# Alpha-synuclein (SNCA) in Sus scrofa

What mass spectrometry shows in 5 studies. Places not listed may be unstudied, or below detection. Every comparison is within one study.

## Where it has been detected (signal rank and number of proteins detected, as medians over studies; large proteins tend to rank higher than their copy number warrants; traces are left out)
  cerebral cortex: rank 49 of 4600 (1 study)
  caudate nucleus: rank 95 of 5100 (1 study)
  ileal contents: rank 120 of 270 (1 study)
  oocytes: rank 1100 of 1700 (1 study)
  left atrium: rank 2900 of 5200 (1 study)
  right ventricle: rank 2900 of 5000 (1 study)
  right atrium: rank 3100 of 5200 (1 study)
  left ventricle: rank 3300 of 5000 (1 study)
  pancreas: rank 4300 of 6900 (1 study)